## DnaJ protein homolog xdj1 (xdj1), Schizosaccharomyces pombe [O94657]

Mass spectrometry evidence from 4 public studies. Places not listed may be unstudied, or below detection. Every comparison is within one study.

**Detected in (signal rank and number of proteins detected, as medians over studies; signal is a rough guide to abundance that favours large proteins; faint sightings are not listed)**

cultured cells: no. 1200 of 3000 (2 studies, 1000 to 1400)

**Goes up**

Schizosaccharomyces pombe whole-cell lysates | phosphate-free medium for 24 h vs before starvation | 1.5-fold
culture medium of Schizosaccharomyces pombe cells grown in defined synthetic medium for 12 h | phosphate starvation for 12 h vs phosphate-replete medium | 1.8-fold (n=3)